# Rattus norvegicus Grip2 (Glutamate receptor-interacting protein 2)

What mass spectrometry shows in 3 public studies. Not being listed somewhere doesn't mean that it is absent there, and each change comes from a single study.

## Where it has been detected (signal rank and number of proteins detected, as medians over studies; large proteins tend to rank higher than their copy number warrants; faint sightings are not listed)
  lateral septum — rank 2400 of 3800 (1 study)
  cerebellum molecular layer — rank 2900 of 5100 (1 study)
  medial prefrontal cortex — rank 2800 of 4500 (1 study)